## srsf4 Serine and arginine-rich-splicing factor 4, Danio rerio

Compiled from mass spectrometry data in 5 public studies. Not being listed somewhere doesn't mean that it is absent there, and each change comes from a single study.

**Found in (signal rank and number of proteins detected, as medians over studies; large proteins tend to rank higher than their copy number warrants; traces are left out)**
  larval trunk | #1800 of 5700 (1 study)
  endothelial cells | #1100 of 2000 (1 study)
  eye | #1700 of 2700 (1 study)
  embryo | #2300 of 3800 (1 study)
  PAC2 cells | #4300 of 6400 (1 study)

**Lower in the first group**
  day 28 (late stationary phase) vs day 4 (early exponential phase), in zebrafish PAC2 embryonic cell line cultured cells: 1.6-fold (n=3)